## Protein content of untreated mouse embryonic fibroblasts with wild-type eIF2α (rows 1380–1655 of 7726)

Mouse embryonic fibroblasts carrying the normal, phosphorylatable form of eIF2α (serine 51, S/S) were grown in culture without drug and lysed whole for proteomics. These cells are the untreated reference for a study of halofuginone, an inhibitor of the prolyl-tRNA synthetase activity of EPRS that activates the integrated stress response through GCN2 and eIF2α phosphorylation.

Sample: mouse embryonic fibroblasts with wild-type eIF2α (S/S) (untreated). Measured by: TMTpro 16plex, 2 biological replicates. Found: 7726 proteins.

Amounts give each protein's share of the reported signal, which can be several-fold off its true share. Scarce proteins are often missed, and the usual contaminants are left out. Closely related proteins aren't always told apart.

Nuclear inhibitor of protein phosphatase 1 (Ppp1r8): 190 ppm; 60S ribosomal export protein NMD3 (Nmd3): 190 ppm; 1-phosphatidylinositol 4,5-bisphosphate phosphodiesterase delta-1 (Plcd1): 190 ppm; Vesicle-trafficking protein SEC22b (Sec22b): 190 ppm; Splicing factor 3A subunit 2 (Sf3a2): 190 ppm; Protein enabled homolog (Enah): 190 ppm; COP9 signalosome complex subunit 5 (Cops5): 190 ppm; Phosphoribosyl pyrophosphate synthase-associated protein 1 (Prpsap1): 190 ppm; Peptidyl-tRNA hydrolase 2, mitochondrial (Ptrh2): 190 ppm; Periodic tryptophan protein 2 homolog (Pwp2): 190 ppm; ATP-dependent RNA helicase DDX24 (Ddx24): 190 ppm.
Macrophage-capping protein (Capg): 190 ppm; Carnitine O-palmitoyltransferase 2, mitochondrial (Cpt2): 190 ppm; Calcineurin subunit B type 1 (Ppp3r1): 180 ppm; Protein argonaute-2 (Ago2): 180 ppm; Oxysterol-binding protein 1 (Osbp): 180 ppm; TBC1 domain family member 8B (Tbc1d8b): 180 ppm; Synaptobrevin homolog YKT6 (Ykt6): 180 ppm; Sorting and assembly machinery component 50 homolog (Samm50): 180 ppm; Ubiquitin-conjugating enzyme E2 K (Ube2k): 180 ppm; Fatty acyl-CoA reductase 1 (Far1): 180 ppm; Sorting nexin-6 (Snx6): 180 ppm.
Lipoma-preferred partner homolog (Lpp): 180 ppm; Cyclin-G-associated kinase (Gak): 180 ppm; Centromere/kinetochore protein zw10 homolog (Zw10): 180 ppm; 55 kDa erythrocyte membrane protein (Mpp1): 180 ppm; Cleavage and polyadenylation specificity factor subunit 1 (Cpsf1): 180 ppm; Fragile X messenger ribonucleoprotein 1 (Fmr1): 180 ppm; La-related protein 4 (Larp4): 180 ppm; Long-chain-fatty-acid--CoA ligase 1 (Acsl1): 180 ppm; Elongation factor Ts, mitochondrial (Tsfm): 180 ppm; TRPM8 channel-associated factor 2 (Tcaf2): 180 ppm; Prostaglandin G/H synthase 2 (Ptgs2): 180 ppm.
Large ribosomal subunit protein eL28 (Rpl28): 180 ppm; ADP-ribosylation factor-like protein 1 (Arl1): 180 ppm; Scaffold attachment factor B2 (Safb2): 180 ppm; Large ribosomal subunit protein eL22 (Rpl22): 180 ppm; Pachytene checkpoint protein 2 homolog (Trip13): 180 ppm; Amine oxidase [flavin-containing] A (Maoa): 180 ppm; Cysteine and histidine-rich domain-containing protein 1 (Chordc1): 180 ppm; Proteasome subunit beta type-4 (Psmb4): 180 ppm; Methionine aminopeptidase 1 (Metap1): 180 ppm; Translocon-associated protein subunit alpha (Ssr1): 180 ppm; CAAX prenyl protease 1 homolog (Zmpste24): 180 ppm.
Large ribosomal subunit protein uL24 (Rpl26): 180 ppm; Pre-mRNA-splicing factor ATP-dependent RNA helicase PRP16 (Dhx38): 180 ppm; Protein LYRIC (Mtdh): 180 ppm; Serine/threonine-protein kinase WNK1 (Wnk1): 180 ppm; NOC2 like nucleolar associated transcriptional repressor (Noc2l): 180 ppm; Protein diaphanous homolog 3 (Diaph3): 180 ppm; Protein phosphatase 3 catalytic subunit alpha (Ppp3ca): 180 ppm; Serine/threonine-protein phosphatase PGAM5, mitochondrial (Pgam5): 180 ppm; Hydroxyacyl-coenzyme A dehydrogenase, mitochondrial (Hadh): 180 ppm; ATP-dependent RNA helicase DDX50 (Ddx50): 180 ppm; Mitochondrial proton/calcium exchanger protein (Letm1): 180 ppm.
Nuclear factor NF-kappa-B p100 subunit (Nfkb2): 180 ppm; Probable ATP-dependent RNA helicase DDX56 (Ddx56): 180 ppm; Epidermal growth factor receptor substrate 15 (Eps15): 180 ppm; Extended synaptotagmin-1 (Esyt1): 180 ppm; Probable RNA-binding protein 19 (Rbm19): 180 ppm; Pre-mRNA-splicing factor SYF1 (Xab2): 180 ppm; Proteasome subunit alpha type-1 (Psma1): 180 ppm; Receptor-interacting serine/threonine-protein kinase 1 (Ripk1): 180 ppm; 26S proteasome non-ATPase regulatory subunit 8 (Psmd8): 180 ppm; 1-phosphatidylinositol 4,5-bisphosphate phosphodiesterase gamma-1 (Plcg1): 180 ppm; N-terminal kinase-like protein (Scyl1): 180 ppm.
Ribosomal RNA processing protein 1 homolog B (Rrp1b): 180 ppm; RNA-binding protein 27 (Rbm27): 180 ppm; ADP-ribosylhydrolase ARH1 (Adprh): 180 ppm; L-lactate dehydrogenase B chain (Ldhb): 180 ppm; LIM and senescent cell antigen-like-containing domain protein 1 (Lims1): 180 ppm; ATP-dependent RNA helicase DHX8 (Dhx8): 180 ppm; Protein BUD31 homolog (Bud31): 180 ppm; MAP7 domain-containing protein 1 (Map7d1): 180 ppm; Eukaryotic initiation factor 4A-II (Eif4a2): 180 ppm; Eukaryotic translation initiation factor 3 subunit J-B (Eif3j2): 180 ppm; Golgi resident protein GCP60 (Acbd3): 180 ppm.
Serine/threonine-protein kinase 3 (Stk3): 180 ppm; Elongator complex protein 2 (Elp2): 180 ppm; Flotillin-2 (Flot2): 180 ppm; Double-strand break repair protein MRE11 (Mre11): 180 ppm; Protein FAM107B (Fam107b): 180 ppm; THO complex subunit 2 (Thoc2): 180 ppm; Isocitrate dehydrogenase [NAD] subunit gamma 1, mitochondrial (Idh3g): 180 ppm; GRIP and coiled-coil domain-containing protein 2 (Gcc2): 180 ppm; Tubulin beta-2A chain (Tubb2a): 180 ppm; Transmembrane 9 superfamily member 2 (Tm9sf2): 180 ppm; Mitochondrial inner membrane m-AAA protease component AFG3L2 (Afg3l2): 180 ppm.
1-phosphatidylinositol 4,5-bisphosphate phosphodiesterase beta-3 (Plcb3): 180 ppm; Melanoma-associated antigen D1 (Maged1): 180 ppm; YTH domain-containing family protein 2 (Ythdf2): 170 ppm; E3 ubiquitin-protein ligase HECTD1 (Hectd1): 170 ppm; Isocitrate dehydrogenase (Idh3b): 170 ppm; Transmembrane emp24 domain-containing protein 10 (Tmed10): 170 ppm; Actin-binding LIM protein 1 (Ablim1): 170 ppm; NAD(P)H dehydrogenase [quinone] 1 (Nqo1): 170 ppm; Synapse-associated protein 1 (Syap1): 170 ppm; RNA-binding protein EWS (Ewsr1): 170 ppm; Large ribosomal subunit protein mL39 (Mrpl39): 170 ppm.
Alpha-aminoadipic semialdehyde dehydrogenase (Aldh7a1): 170 ppm; Eukaryotic translation initiation factor 4E (Eif4e): 170 ppm; Tyrosine--tRNA ligase, mitochondrial (Yars2): 170 ppm; Biliverdin reductase A (Blvra): 170 ppm; UDP-N-acetylhexosamine pyrophosphorylase (Uap1): 170 ppm; Protein disulfide-isomerase A5 (Pdia5): 170 ppm; LIM and SH3 domain protein 1 (Lasp1): 170 ppm; THO complex subunit 1 (Thoc1): 170 ppm; Solute carrier family 4 (anion exchanger), member 1, adaptor protein (Slc4a1ap): 170 ppm; Dolichol-phosphate mannosyltransferase subunit 1 (Dpm1): 170 ppm; Serine/threonine-protein phosphatase 2A 65 kDa regulatory subunit A beta isoform (Ppp2r1b): 170 ppm.
Probable ATP-dependent RNA helicase DDX47 (Ddx47): 170 ppm; Glutathione S-transferase Mu 5 (Gstm5): 170 ppm; SH3 and PX domain-containing protein 2B (Sh3pxd2b): 170 ppm; Protein phosphatase 1F (Ppm1f): 170 ppm; Sepiapterin reductase (Spr): 170 ppm; Peroxisomal multifunctional enzyme type 2 (Hsd17b4): 170 ppm; Glutamate-rich WD repeat-containing protein 1 (Grwd1): 170 ppm; DNA ligase 3 (Lig3): 170 ppm; Protein AATF (Aatf): 170 ppm; Ribosome biogenesis protein NSA2 homolog (Nsa2): 170 ppm; Pre-mRNA-splicing factor RBM22 (Rbm22): 170 ppm.
Integrin-linked kinase-associated serine/threonine phosphatase 2C (Ilkap): 170 ppm; Ribosomal biogenesis protein LAS1L (Las1l): 170 ppm; Serine/threonine-protein phosphatase 2A activator (Ptpa): 170 ppm; Oxysterol-binding protein-related protein 9 (Osbpl9): 170 ppm; Protein Wiz (Wiz): 170 ppm; Tetratricopeptide repeat protein 27 (Ttc27): 170 ppm; Ubiquitin carboxyl-terminal hydrolase isozyme L3 (Uchl3/Uchl4): 170 ppm; High mobility group protein B3 (Hmgb3): 170 ppm; Mitochondrial import inner membrane translocase subunit TIM50 (Timm50): 170 ppm; Focal adhesion kinase 1 (Ptk2): 170 ppm; Replication factor C subunit 4 (Rfc4): 170 ppm.
Adenosine 5'-monophosphoramidase HINT1 (Hint1): 170 ppm; Prefoldin subunit 4 (Pfdn4): 170 ppm; Lymphokine-activated killer T-cell-originated protein kinase (Pbk): 170 ppm; Dual specificity mitogen-activated protein kinase kinase 2 (Map2k2): 170 ppm; Emerin (Emd): 170 ppm; Multidrug resistance-associated protein 1 (Abcc1): 170 ppm; Calmodulin-regulated spectrin-associated protein 1 (Camsap1): 170 ppm; Transmembrane protein 214 (Tmem214): 170 ppm; Aldose reductase-related protein 2 (Akr1b8): 170 ppm; Dynactin subunit 4 (Dctn4): 170 ppm; Dynein light chain 1, cytoplasmic (Dynll1): 170 ppm.
Mitochondrial-processing peptidase subunit alpha (Pmpca): 170 ppm; Ribosomal oxygenase 2 (Riox2): 170 ppm; Transforming acidic coiled-coil-containing protein 3 (Tacc3): 170 ppm; Kinesin-like protein KIF1B (Kif1b): 170 ppm; ADP-ribosylation factor GTPase-activating protein 2 (Arfgap2): 170 ppm; Phosphopentomutase (Pgm2): 170 ppm; Superkiller complex protein 2 (Skic2): 170 ppm; Mediator of RNA polymerase II transcription subunit 1 (Med1): 170 ppm; LRP chaperone MESD (Mesd): 170 ppm; Short-chain specific acyl-CoA dehydrogenase, mitochondrial (Acads): 170 ppm; Peptidyl-prolyl cis-trans isomerase H (Ppih): 170 ppm.
N-alpha-acetyltransferase 10 (Naa10): 170 ppm; Collagen alpha-2(VI) chain (Col6a2): 170 ppm; Large ribosomal subunit protein eL36 (Rpl36): 170 ppm; Elongin-C (Eloc): 170 ppm; Double-stranded RNA-binding protein Staufen homolog 1 (Stau1): 170 ppm; Anaphase-promoting complex subunit 5 (Anapc5): 170 ppm; Importin subunit alpha-4 (Kpna3): 170 ppm; Small ribosomal subunit protein mS39 (Ptcd3): 170 ppm; Protein regulator of cytokinesis 1 (Prc1): 170 ppm; Superoxide dismutase [Mn], mitochondrial (Sod2): 170 ppm; FMR1-interacting protein NUFIP2 (Nufip2): 170 ppm.
Bromodomain-containing protein 4 (Brd4): 170 ppm; Mitotic spindle assembly checkpoint protein MAD2A (Mad2l1): 170 ppm; Inactive tyrosine-protein kinase 7 (Ptk7): 170 ppm; Y-box-binding protein 1 (Ybx1): 170 ppm; mRNA cap guanine-N(7) methyltransferase (Rnmt): 170 ppm; WASH complex subunit 5 (Washc5): 170 ppm; Triple functional domain protein (Trio): 170 ppm; Copine-2 (Cpne2): 170 ppm; Endothelin-converting enzyme 1 (Ece1): 170 ppm; Zinc finger CCCH domain-containing protein 11A (Zc3h11a): 170 ppm; Sorting nexin-9 (Snx9): 170 ppm.
Large ribosomal subunit protein uL15 (Rpl27a): 170 ppm; Muskelin (Mkln1): 170 ppm; Enhancer of rudimentary homolog (Erh): 170 ppm; Neurogenic locus notch homolog protein 2 (Notch2): 170 ppm; RNA polymerase-associated protein RTF1 homolog (Rtf1): 170 ppm; Acid ceramidase (Asah1): 170 ppm; Tuftelin-interacting protein 11 (Tfip11): 170 ppm; Peripheral plasma membrane protein CASK (Cask): 170 ppm; Cytochrome c1, heme protein, mitochondrial (Cyc1): 170 ppm; N-alpha-acetyltransferase 35, NatC auxiliary subunit (Naa35): 170 ppm; CCA tRNA nucleotidyltransferase 1, mitochondrial (Trnt1): 170 ppm.
Nuclear receptor corepressor 2 (Ncor2): 160 ppm; Methylthioribulose-1-phosphate dehydratase (Apip): 160 ppm; Nuclear receptor coactivator 5 (Ncoa5): 160 ppm; Transmembrane emp24 domain-containing protein 9 (Tmed9): 160 ppm; Replication factor C subunit 5 (Rfc5): 160 ppm; ATP-dependent 6-phosphofructokinase, platelet type (Pfkp): 160 ppm; Homeobox protein cut-like (Cux1): 160 ppm; Prolyl 3-hydroxylase 2 (P3h2): 160 ppm; Spermine synthase (Sms): 160 ppm; Inosine triphosphate pyrophosphatase (Itpa): 160 ppm; PX domain-containing protein kinase-like protein (Pxk): 160 ppm.
Large ribosomal subunit protein eL33 (Rpl35a): 160 ppm; 26S proteasome non-ATPase regulatory subunit 14 (Psmd14): 160 ppm; Proteasome subunit beta type-5 (Psmb5): 160 ppm; Striatin (Strn): 160 ppm; Septin-5 (Septin5): 160 ppm; Kinesin-like protein KIF15 (Kif15): 160 ppm; PSME3-interacting protein (Psme3ip1): 160 ppm; Nesprin-1 (Syne1): 160 ppm; tRNA (adenine(58)-N(1))-methyltransferase non-catalytic subunit TRM6 (Trmt6): 160 ppm; Beta-catenin-like protein 1 (Ctnnbl1): 160 ppm; Disks large homolog 1 (Dlg1): 160 ppm.
Large ribosomal subunit protein bL12m (Mrpl12): 160 ppm; TRIO and F-actin-binding protein (Triobp): 160 ppm; Nuclear transport factor 2 (Nutf2): 160 ppm; Cell cycle and apoptosis regulator protein 2 (Ccar2): 160 ppm; UMP-CMP kinase (Cmpk1): 160 ppm; Gamma-tubulin complex component 3 (Tubgcp3): 160 ppm; Integrator complex subunit 3 (Ints3): 160 ppm; Ras-related protein Rab-32 (Rab32): 160 ppm; Lysosome-associated membrane glycoprotein 2 (Lamp2): 160 ppm; Serine/threonine-protein kinase VRK1 (Vrk1): 160 ppm; U4/U6 small nuclear ribonucleoprotein Prp31 (Prpf31): 160 ppm.
S1 RNA-binding domain-containing protein 1 (Srbd1): 160 ppm; Catechol O-methyltransferase (Comt): 160 ppm; Protein FAM50A (Fam50a): 160 ppm; Acyl-CoA 6-desaturase (Fads2): 160 ppm; Kinetochore-associated protein 1 (Kntc1): 160 ppm; Actin-related protein 2/3 complex subunit 5 (Arpc5): 160 ppm; ADP-ribosylation factor GTPase-activating protein 1 (Arfgap1): 160 ppm; Crk-like protein (Crkl): 160 ppm; Translation initiation factor eIF2B subunit alpha (Eif2b1): 160 ppm; Arfaptin-1 (Arfip1): 160 ppm; Proteasome assembly chaperone 1 (Psmg1): 160 ppm.
KH domain-containing, RNA-binding, signal transduction-associated protein 1 (Khdrbs1): 160 ppm; DEAH (Asp-Glu-Ala-His) box polypeptide 37 (Dhx37): 160 ppm; Acetyl-CoA acetyltransferase, cytosolic (Acat2): 160 ppm; Prolyl 3-hydroxylase OGFOD1 (Ogfod1): 160 ppm; Chromobox protein homolog 1 (Cbx1): 160 ppm; Cell division cycle protein 16 homolog (Cdc16): 160 ppm; Membrane-associated progesterone receptor component 1 (Pgrmc1): 160 ppm; Growth factor receptor-bound protein 2 (Grb2): 160 ppm; Dihydrolipoyllysine-residue succinyltransferase component of 2-oxoglutarate dehydrogenase complex, mitochondrial (Dlst): 160 ppm; Actin-related protein 10 (Actr10): 160 ppm; Dihydropteridine reductase (Qdpr): 160 ppm.
Abl interactor 1 (Abi1): 160 ppm; Amyloid beta A4 precursor protein-binding family B member 1-interacting protein (Apbb1ip): 160 ppm; Ubiquitin-conjugating enzyme E2 Z (Ube2z): 160 ppm; FAST kinase domain-containing protein 4 (Tbrg4): 160 ppm; CAP-Gly domain-containing linker protein 2 (Clip2): 160 ppm; Unconventional myosin-IXb (Myo9b): 160 ppm; DnaJ homolog subfamily C member 3 (Dnajc3): 160 ppm; RNA binding motif protein 6 (Rbm6): 160 ppm; Programmed cell death protein 6 (Pdcd6): 160 ppm; Processing of 1, ribonuclease P/MRP family, (S. cerevisiae) (Pop1): 160 ppm; U3 small nucleolar RNA-associated protein 4 homolog (Utp4): 160 ppm.
Proteasomal ubiquitin receptor ADRM1 (Adrm1): 160 ppm; V-type proton ATPase subunit H (Atp6v1h): 160 ppm; AP-1 complex subunit gamma-1 (Ap1g1): 160 ppm; Transcriptional repressor p66-beta (Gatad2b): 160 ppm; G-rich sequence factor 1 (Grsf1): 160 ppm; Nucleolar protein 10 (Nol10): 160 ppm; Anoctamin-6 (Ano6): 160 ppm; BAG family molecular chaperone regulator 1 (Bag1): 160 ppm; THUMP domain-containing protein 1 (Thumpd1): 160 ppm; Zinc finger MYM-type protein 4 (Zmym4): 160 ppm; DNA excision repair protein ERCC-6-like (Ercc6l): 160 ppm.
Lysosome-associated membrane glycoprotein 1 (Lamp1): 160 ppm; Ribosomal RNA small subunit methyltransferase NEP1 (Emg1): 160 ppm; Y-box-binding protein 3 (Ybx3): 160 ppm; Protein phosphatase 1 regulatory subunit 7 (Ppp1r7): 160 ppm; Electron transfer flavoprotein-ubiquinone oxidoreductase, mitochondrial (Etfdh): 160 ppm; Erlin-2 (Erlin2): 160 ppm; von Willebrand factor A domain-containing protein 5A (Vwa5a): 160 ppm; Bromodomain PHD finger transcription factor (Bptf): 160 ppm; Oxygen-dependent coproporphyrinogen-III oxidase, mitochondrial (Cpox): 160 ppm; CXXC motif containing zinc binding protein (Czib): 160 ppm; NADH dehydrogenase [ubiquinone] 1 alpha subcomplex subunit 10, mitochondrial (Ndufa10): 160 ppm.
Cell surface hyaluronidase (Cemip2): 160 ppm.